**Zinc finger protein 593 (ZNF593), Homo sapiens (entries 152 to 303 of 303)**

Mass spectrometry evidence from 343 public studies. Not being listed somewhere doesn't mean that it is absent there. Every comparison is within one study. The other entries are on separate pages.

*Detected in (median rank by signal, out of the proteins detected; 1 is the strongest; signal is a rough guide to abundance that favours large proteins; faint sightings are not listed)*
- 1BR3-hTERT cells — #4600 of 7400 (1 study)
- Flp-In T-REx 293 cells — #4900 of 8300 (1 study)
- HEK293 Flp-In cells — #5000 of 8400 (1 study)
- MDA-MB-468 cells — #4500 of 6700 (3 studies, 2400 to 5300)
- mesangial cells — #4600 of 6800 (1 study)
- HT-29 cells — #5300 of 9100 (3 studies, 2700 to 5600)
- cholangiocytes — #4800 of 7500 (1 study)
- pericytes — #4500 of 6500 (1 study)
- microglia — #4800 of 7200 (1 study)
- MEL202 R625G-DEG cells — #5000 of 7900 (1 study)
- T-ALL cells — #4900 of 7500 (1 study)
- MAST109 cells — #5300 of 8700 (1 study)
- SW1463 cells — #5300 of 8600 (1 study)
- RC-K8 cells — #5100 of 7800 (1 study)
- THP-1 macrophages — #4900 of 7100 (1 study)
- BT-549 cells — #5100 of 7500 (1 study)
- Mast97 cells — #5500 of 8700 (1 study)
- LP-1 cells — #5600 of 8100 (1 study)
- LS180 cells — #6500 of 11000 (1 study)
- medulloblastoma — #5700 of 8200 (1 study)
- medulloblastoma tumor — #5800 of 8300 (1 study)
- foreskin fibroblasts — #6100 of 8800 (1 study)
- iPSC-derived macrophages — #6300 of 9100 (1 study)
- NCI-H660 cells — #6400 of 9500 (1 study)

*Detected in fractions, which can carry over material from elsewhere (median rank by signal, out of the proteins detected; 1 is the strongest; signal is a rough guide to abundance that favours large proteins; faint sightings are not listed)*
- BEAS-2B cells, nucleus — #620 of 3600 (1 study)
- HEK293F cells, nucleus — #1200 of 5100 (1 study)
- iPSC-derived cardiac fibroblast matrix, decellularized extracellular matrix — #1400 of 5700 (1 study)

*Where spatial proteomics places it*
- nucleus — NCI-H1568 cells, NCI-H1975 cells, NCI-H2009 cells, NCI-H727 cells, Flp-In 293 cells, U2OS cells, HEK293 cells, CFBE41o- cells
- high-density nucleosol, including ribosome — HCC827 cells, MCF7 cells, NCI-H322 cells, U251 cells

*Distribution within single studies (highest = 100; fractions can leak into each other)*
- SK-MEL-3 cells 100, G-361 cells 78, A375 cells 56, SK-MEL-1 cells 53, down to RPMI-7951 cells 27
- HEK293T cells 100, CAL-33 cells 74, Jurkat cells 48, SK-N-AS cells 45
- HLE cells 100, HuH-6 cells 91, HepG2 cells 69, PH5CH hepatocytes 61, down to SNU-182 cells 30
- BLM cells 100, LPS141 cells 88, SK-MEL-147 cells 77, NCI-H2030 cells 64, down to Jurkat cells 31
- PANC-1 cells 100, SW1990 cells 51, HPAC cells 39, MIA PaCa-2 cells 38, down to AsPC-1 cells 16
- HLE cells 100, Huh-6 cells 91, HepG2 cells 69, PH5CH cells 61, down to SNU-182 cells 30

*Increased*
- human A375 melanoma cells; CR-1-31-B (10 nM, 36 h) vs DMSO: 2.1-fold (n=4)
- human stem cell-derived lung alveolar type II epithelial cells; nsp15 K290A EndoU mutant vs wild-type SARS-CoV-2 (72 h): 2-fold (n=3)
- human acute myeloid leukaemia cells; TGS1 knockdown vs control shRNA: 2.4-fold (n=3)
- cultured human cells; covalent PIN1 inhibitor CL41 vs DMSO: 1.7-fold (n=2)
- human HCT116 cells; indisulam (24 h) vs DMSO: 1.7-fold (n=6)
- human HEK293T cells; HBO1 overexpression vs empty vector: quantified only in HBO1 overexpression (n=3)
- human HEK293T cells; MG132 vs DMSO in complete medium: 2.4-fold (n=4)
- human HEK293T cells; MG132 vs DMSO in cysteine-free medium: 1.9-fold (n=4)
- human Ff-I01 iPSCs differentiated into hepatocyte-like cells in 2D culture; day 17 of differentiation vs day 0 iPSCs: 1.6-fold (n=2)
- human Ff-I01 iPSCs differentiated into hepatocyte-like cells in 2D culture; day 21 of differentiation vs day 0 iPSCs: 1.8-fold (n=3)
- human JMSU1 bladder cancer cells; erdafitinib-resistant vs parental: 2.1-fold (n=3)
- lysosomes isolated by Lyso-IP from human K562 CRISPRi cells (total lysosomal extract); MYLIP knockdown vs non-targeting control: 1.6-fold (n=3)
- IL-2 expanded human MAIT cells isolated from blood and cultured; stimulation (anti-CD3/CD28, IL-12, IL-18, 18 h) vs IL-2 only: 4.7-fold (n=4)
- human OE33 oesophageal adenocarcinoma cells; radioresistant OE33R vs parental radiosensitive OE33P: 1.6-fold (n=4)
- human PANC-1 pancreatic cancer cells; PRLX-93936 (500 nM, 10 h) vs DMSO: 1.8-fold (n=3)
- human PaTu-8902 pancreatic cancer cells; 500 nM brequinar (7 days) vs DMSO: 1.5-fold (n=3)
- human induced pluripotent stem cell-derived retinal pigment epithelium monolayers; 12 h after enzymatic dissociation vs undissociated monolayer: 1.4-fold (n=3)
- in vitro differentiated human SGBS adipocytes; 10 µM TBBPA vs DMSO (8 days): 1.6-fold (n=4)
- human SK-N-BE2 neuroblastoma cells; VZV infection (48 h) vs uninfected: 1.7-fold (n=12)
- human SK-N-BE2 neuroblastoma cells; VZV infection (22 h) vs uninfected: 3.8-fold (n=4)
- human SK-N-BE2 neuroblastoma cells; VZV infection (30 h) vs uninfected: 3.7-fold (n=4)
- human U251 glioblastoma cells under continuous temozolomide treatment; temozolomide for 21 days vs untreated: 1.5-fold (n=5)
- human UM-Chor1 chordoma cells expressing Cas9; TBXT-inhibiting DARPin D4 vs control DARPin E3_5, both with non-targeting sgRNA: 3-fold (n=3)
- human UM-Chor1 chordoma cells expressing Cas9; TBXT-inhibiting DARPin D4 vs control DARPin E3_5, both with IGFBP3 knockout: 2.2-fold (n=3)

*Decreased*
- human 1BR3-hTERT immortalized fibroblasts; 6 Gy irradiation (48 h) vs untreated, in PBRM1 knockout cells: 1.7-fold (n=2)
- human 22Rv1 prostate cancer cells vs human RWPE-1 benign prostate epithelial cells; 22Rv1 prostate cancer cells vs benign RWPE-1 cells, both in MEM: 1.9-fold (n=3)
- human A375 melanoma cells; riboflavin-deficient vs 1 µM riboflavin medium, 144 h: 2.3-fold (n=5)
- human A549 lung epithelial cells; A. baumannii outer membrane vesicles (100 μg/ml, 3 h) vs PBS: 1.7-fold (n=5)
- human A673 Ewing sarcoma cells with doxycycline-inducible EWSR1-FLI1 shRNA; doxycycline-induced EWSR1-FLI1 knockdown vs untreated: 1.6-fold (n=3)
- human ASC/TERT1 adipose-derived mesenchymal stem cells carrying a control shRNA vector; osteogenic induction for 14 days vs growth medium (day 0), control shRNA cells: 1.7-fold (n=3)
- chromatin fraction of human BLaER1 cells; 24 h after induction vs uninduced, both DMSO vehicle: 2.3-fold (n=3)
- human CHLA-10 Ewing sarcoma cells with doxycycline-inducible EWSR1-FLI1 shRNA; doxycycline-induced EWSR1-FLI1 knockdown vs untreated: 1.6-fold (n=3)
- 10-week cortical organoids differentiated from human induced pluripotent stem cells vs human induced pluripotent stem cells (UCLiOO017-A-1 line); cortical organoids (IDMA medium) vs undifferentiated iPSCs: quantified only in iPSC (n=3)
- cultured human cells (FamC set); Torin vs DMSO: 1.6-fold (n=4)
- cultured human cells (FamB set); Torin vs DMSO: 1.4-fold (n=4)
- cultured human cells (FamB set); Torin plus ATR inhibitor vs Torin alone: 1.3-fold (n=4)
- cultured human cells; FBL knockdown vs scrambled control, 96 h: 1.3-fold (n=3)
- human neural stem cells differentiated in culture for 14 days vs human neural stem cells in culture; 14 days of differentiation (PBS) vs undifferentiated: 2-fold (n=3)
- embryoid bodies differentiated from human H9 embryonic stem cells vs human H9 embryonic stem cells; embryoid body differentiation vs undifferentiated stem cells: 1.4-fold (n=3)
- embryoid bodies differentiated from human HS980 embryonic stem cells vs human HS980 embryonic stem cells; embryoid body differentiation vs undifferentiated stem cells: 1.4-fold (n=3)
- human EW-22 Ewing sarcoma cells with doxycycline-inducible EWSR1-FLI1 shRNA; doxycycline-induced EWSR1-FLI1 knockdown vs untreated: 1.7-fold (n=3)
- human EW-7 Ewing sarcoma cells with doxycycline-inducible EWSR1-FLI1 shRNA; doxycycline-induced EWSR1-FLI1 knockdown vs untreated: 1.9-fold (n=3)
- human HCC827 lung adenocarcinoma cells; gefitinib-resistant HCC827/GR vs parental HCC827: 1.8-fold (n=3)
- human HEK293 cells; COX6B1 knockout vs wild type: 1.5-fold (n=3)
- human HEK293T cells; chronic heat stress 39 °C for 4 days vs 37 °C, wild type: 2.1-fold (n=3)
- human HEK293T cells; chronic heat stress 39 °C for 1 day vs 37 °C, Hsp90β knockout: 1.5-fold (n=3)
- CD34-positive hematopoietic stem cells from mobilized peripheral blood of healthy donors, expanded in vitro; 14 days on 2D polystyrene vs day 0: 3.8-fold (n=4)
- CD34-positive hematopoietic stem cells from mobilized peripheral blood of healthy donors, expanded in vitro; 14 days on 3D PDMS scaffolds vs day 0: 4-fold (n=4)
- human HepG2 hepatoma cells; diclofenac vs DMSO vehicle: 1.5-fold (n=3)
- human HFFF-TERT telomerase-immortalised foreskin fibroblasts; MVA infection (18 h) vs mock-infected: 1.7-fold (n=2)
- human HT-1080 fibrosarcoma cells; miR-940 overexpression vs control pre-miR transfection: 2.5-fold (n=4)
- human HT-1080 fibrosarcoma cells; RSL3 vs vehicle (DMSO): 1.4-fold (n=3)
- human Huh7 hepatoma cells; MERS-CoV infection (24 h) vs mock: 1.3-fold (n=3)
- human Huh7 hepatoma cells; 10 mM FAC with copper vs untreated: 1.6-fold (n=4)
- human Huh7 hepatoma cells; 10 mM FAC with copper vs 10 mM FAC alone: 1.5-fold (n=4)
- human imBMEP-A immortalized bone marrow erythroid progenitor cells; day 7 vs day 0 of differentiation: 3.3-fold (n=8)
- NP-40-soluble fraction of human IMR90 lung fibroblasts; replicative senescent vs proliferative, both ATP-supplemented: 1.5-fold (n=4)
- induced hepatocytes differentiated from human iPSCs in culture vs human induced pluripotent stem cells; induced hepatocytes vs iPSCs, both control: 2.3-fold (n=5)
- H9 human embryonic stem cells differentiating into induced neurons by NGN2 induction; day 2 vs day 0 of neuronal differentiation: 1.6-fold (n=2)
- H9 human embryonic stem cells differentiating into induced neurons by NGN2 induction; day 4 vs day 0 of neuronal differentiation: 1.8-fold (n=2)
- H9 human embryonic stem cells differentiating into induced neurons by NGN2 induction; day 6 vs day 0 of neuronal differentiation: 1.7-fold (n=2)
- H9 human embryonic stem cells differentiating into induced neurons by NGN2 induction; day 8 vs day 0 of neuronal differentiation: 2.1-fold (n=2); this study has 2 more such comparisons
- human H9 embryonic stem cell-derived induced neurons at day 20 of differentiation; ATG12 knockout vs wild type: 1.3-fold (n=4)
- human iPSC-derived cells carrying doxycycline-inducible NGN2, cultured feeder-free; day 7 of neuronal induction vs undifferentiated iPSCs: 5.6-fold (n=3)
- human iPSC-derived cells carrying doxycycline-inducible NGN2, cultured feeder-free; day 14 of neuronal induction vs undifferentiated iPSCs: 7.1-fold (n=3)
- human induced pluripotent stem cells 201B7 vs human dermal fibroblasts HDF1388 in culture; iPSC 201B7 vs parental dermal fibroblasts: 2.7-fold (n=3)
- human induced pluripotent stem cells differentiated into keratinocytes in culture; day 17 of differentiation vs day 0: 2.3-fold (n=5)
- human KOLF2.1J iPSCs differentiated into neurons in culture; day 3 of neuronal differentiation vs undifferentiated iPSCs: 1.9-fold (n=5)
- human KOLF2.1J iPSCs differentiated into neurons in culture; day 7 of neuronal differentiation vs undifferentiated iPSCs: 3.2-fold (n=5)
- human KOLF2.1J iPSCs differentiated into neurons in culture; day 10 of neuronal differentiation vs undifferentiated iPSCs: 5.1-fold (n=5)
- human KOLF2.1J iPSCs differentiated into neurons in culture; day 14 of neuronal differentiation vs undifferentiated iPSCs: 8.7-fold (n=5); this study has 2 more such comparisons
- lysosomes isolated by Lyso-IP from human K562 CRISPRi cells (total lysosomal extract); ATP6V1E1 knockdown vs non-targeting control: 1.6-fold (n=3)
- human LUHMES cells differentiated towards neurons in culture; day 15 of differentiation vs day 0, wild type: 4.6-fold (n=3)
- human MCF7 breast cancer cells; long-term estrogen deprivation vs parental regular medium: 2-fold (n=3)
- human MDA-MB-231 breast cancer cells; CD44 siRNA knockdown vs control: 1.7-fold (n=3)
- human MDA-MB-231 breast cancer cells; palbociclib (7 days) vs DMSO, in serum-containing medium: 1.7-fold (n=2)
- human MDA-MB-231 breast cancer cells; palbociclib (7 days) vs DMSO, serum-free medium for the last 24 h: 1.4-fold (n=3)
- human MHH-ES-1 Ewing sarcoma cells with doxycycline-inducible EWSR1-FLI1 shRNA; doxycycline-induced EWSR1-FLI1 knockdown vs untreated: 1.6-fold (n=3)
- human NB1 neuroblastoma cells; ALKAL2 with lorlatinib vs ALKAL2 alone, 24 h: 1.6-fold (n=2)
- human OV231 ovarian cancer cells; wheldone (1 µM, 24 h) vs DMSO: 1.5-fold (n=3)
- human OVCAR3 ovarian cancer cells; wheldone (1 µM, 24 h) vs DMSO: 1.6-fold (n=3)
- human PANC-1 pancreatic cancer cells; RMC-7977 (168 h) vs DMSO: 2.1-fold (n=3)
- human PaTu-8902 pancreatic cancer cells; 5 uM brequinar (7 days) vs DMSO: 1.8-fold (n=3)
- human PC3 cells; compound T (48 h) vs DMSO: 1.6-fold (n=3)
- human RPE1 cells arrested in G1 with palbociclib; palbociclib 6 days vs 2 days: 1.5-fold (n=3)
- human SH-SY5Y neuroblastoma cells; FT671 vs DMSO, undifferentiated: 2.6-fold (n=3)
- human SH-SY5Y neuroblastoma cells; differentiation for 10 days vs undifferentiated, wild type: 2-fold (n=3)
- human SK-ES-1 Ewing sarcoma cells with doxycycline-inducible EWSR1-FLI1 shRNA; doxycycline-induced EWSR1-FLI1 knockdown vs untreated: 2.5-fold (n=3)
- human pluripotent stem cells differentiating into cerebral organoids; 8 days vs 0 min of differentiation: 1.3-fold (n=4)
- human SW1222 colorectal cancer cells; hypoxia vs normoxia, both at pH 7.4: 1.6-fold (n=3)
- human SW1222 colorectal cancer cells; hypoxia vs normoxia, both at pH 6.4: 3.1-fold (n=3)
- human SW1222 colorectal cancer cells; acidic pH 6.4 vs pH 7.4, both in hypoxia: 2.3-fold (n=3)
- human THP-1 cells; Semliki Forest virus infection vs mock: quantified only in mock (n=4)
- PMA-differentiated human THP-1 macrophages; MVA infection (12 h) vs mock-infected (12 h): 1.5-fold (n=2)
- PMA-differentiated human THP-1 macrophages; MVA infection with cytosine arabinoside (12 h) vs mock-infected (12 h): 1.5-fold (n=2)
- PMA-differentiated human THP-1 macrophages; heat-inactivated MVA (12 h) vs mock-infected (12 h): 1.5-fold (n=2)
- human naive pluripotent stem cells differentiated in 2D culture toward trophectoderm; 2% DMSO vs N2B27 medium without DMSO: 2-fold
- human WI-38 fibroblast cells; aging vs control: 1.8-fold

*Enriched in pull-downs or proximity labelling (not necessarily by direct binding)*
- TRIM25 co-immunoprecipitations from TRIM25-knockout human 293T cells with doxycycline-inducible TRIM25; wild-type TRIM25 vs no TRIM25 (knockout), 32 h after Sindbis virus infection: 10-fold (n=3)
- RNA pull-downs from nuclear extract of human cultured cells; modified AMANZI A RNA pull-down vs sense control RNA pull-down: quantified only in AMANZI A modified (n=3)
- RNA pull-downs from nuclear extract of human cultured cells; AMANZI G RNA pull-down vs sense control RNA pull-down: quantified only in AMANZI G (n=3)
- streptavidin pull-downs from human cells expressing miniTurbo-OPTN-GFP; biotin labeling vs no biotin, both after bafilomycin A1 pretreatment: 6.1-fold (n=4)
- anti-FLAG pull-downs from human HAP1 cells; HDAC1-FLAG pull-down vs control pull-down: 2.5-fold (n=3)
- anti-IGF2BP3 or control IgG immunoprecipitates from human HCT116 cells; anti-IGF2BP3 pull-down vs control IgG, DMSO vehicle: quantified only in IGF2BP3 DMSO (n=3)
- anti-IGF2BP3 or control IgG immunoprecipitates from human HCT116 cells; anti-IGF2BP3 pull-down vs control IgG, tunicamycin: quantified only in IGF2BP3 tunicamycin (n=3)
- anti-GFP pull-downs from human HEK293 cells expressing ZCCHC4-GFP vs anti-GFP pull-downs from human HEK293 cells expressing GFP; ZCCHC4-GFP pull-down vs GFP alone: quantified only in ZCCHC4-GFP (n=6)
- StrepTactin pull-downs from human HEK293 Flp-In T-REx cells; G73,74A FUBI-eS30-StHA pull-down vs HASt-GFP pull-down: quantified only in G73,74A mutant (n=3)
- anti-FLAG pull-downs from human Flp-In T-REx HEK-293 cells expressing BirA-FLAG-GATAD1; GATAD1 S102P pull-down vs non-induced control: 2-fold (n=3)
- pull-downs with recombinant AMP-Rlig1 from lysates of human HEK293 Rlig1-knockout cells vs pull-downs with beads alone from lysates of human HEK293 Rlig1-knockout cells; AMP-Rlig1 pull-down vs bead control, unstressed cells: 9.7-fold (n=3)
- pull-downs with recombinant K57A-Rlig1 from lysates of human HEK293 Rlig1-knockout cells vs pull-downs with beads alone from lysates of human HEK293 Rlig1-knockout cells; K57A-Rlig1 pull-down vs bead control, unstressed cells: 4.7-fold (n=3)
- pull-downs with recombinant AMP-Rlig1 from lysates of human HEK293 Rlig1-knockout cells vs pull-downs with beads alone from lysates of human HEK293 Rlig1-knockout cells; AMP-Rlig1 pull-down vs bead control, menadione-treated cells: 8.9-fold (n=3)
- pull-downs with recombinant K57A-Rlig1 from lysates of human HEK293 Rlig1-knockout cells vs pull-downs with beads alone from lysates of human HEK293 Rlig1-knockout cells; K57A-Rlig1 pull-down vs bead control, menadione-treated cells: 3.9-fold (n=3)

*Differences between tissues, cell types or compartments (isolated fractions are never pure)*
- Homo sapiens CD4+ T cells; nucleus vs cytosol, resting cells: 1.9-fold higher (n=3)
- Homo sapiens HEK293F cells; nuclear fraction vs cytoplasmic fraction: 9.7-fold higher (n=4)

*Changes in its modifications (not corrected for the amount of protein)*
- S98 phosphorylation (O00488): human ML-1 cells; 10% serum (10 min) vs untreated: 5.5-fold lower (n=4)
- T132 phosphorylation (O00488): human RPE1 epithelial cells; DYRK1B-SFB overexpression (doxycycline, 36 h) vs DYRK1B control line: 2.6-fold lower (n=2)
- T134 phosphorylation (O00488): human MIA PaCa-2 cells; 10% serum (10 min) vs untreated: 57-fold lower (n=4)